LOC100279948 Beta-galactosidase in Zea mays

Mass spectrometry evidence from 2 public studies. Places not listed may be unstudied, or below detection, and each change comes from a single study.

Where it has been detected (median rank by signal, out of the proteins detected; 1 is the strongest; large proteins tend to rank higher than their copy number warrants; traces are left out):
• leaf; rank 720 of 1400 (2 studies, 660 to 770)
• root; rank 680 of 1000 (1 study)

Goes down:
• leaves of popcorn maize seedlings of the osmotic-sensitive inbred line 1877-3; PEG osmotic stress vs control in sensitive line: 1.9× (n=3)